== tusD Sulfurtransferase TusD homolog in Pseudomonas aeruginosa [Q9I0N3] ==

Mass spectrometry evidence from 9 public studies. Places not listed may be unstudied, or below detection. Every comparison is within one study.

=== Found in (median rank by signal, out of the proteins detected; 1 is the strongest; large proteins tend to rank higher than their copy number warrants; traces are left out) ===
• cultured cells: no. 1600 of 3100 (8 studies, middle half 1100 to 2300)
• cultured cells (Pseudomonas aeruginosa with Pseudomonas phage phiKZ): no. 2300 of 3300 (1 study)
• intracellular in epithelial cells (Pseudomonas aeruginosa with Homo sapiens): no. 3000 of 4200 (1 study)

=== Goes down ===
• carbenicillin (4 h) vs untreated 4 h control, in Pseudomonas aeruginosa clinical isolate LESB58 grown in cation-adjusted Mueller-Hinton broth: 1.8-fold (n=4)